## TGGT1_224350A – Putative aminopeptidase N, Toxoplasma gondii

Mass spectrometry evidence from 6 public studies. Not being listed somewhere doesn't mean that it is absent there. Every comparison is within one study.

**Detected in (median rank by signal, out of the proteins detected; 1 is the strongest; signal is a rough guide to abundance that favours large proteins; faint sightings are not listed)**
- tachyzoites | no. 250 of 4400 (3 studies, 92 to 260)
- cultured cells | no. 220 of 2600 (1 study)

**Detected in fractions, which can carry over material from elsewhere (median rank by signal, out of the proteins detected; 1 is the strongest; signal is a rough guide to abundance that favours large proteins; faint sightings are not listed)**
- tachyzoites, secreted proteins | no. 110 of 610 (1 study)

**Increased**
- cultured human cells | Toxoplasma gondii infection vs uninfected | quantified only in infected (n=6)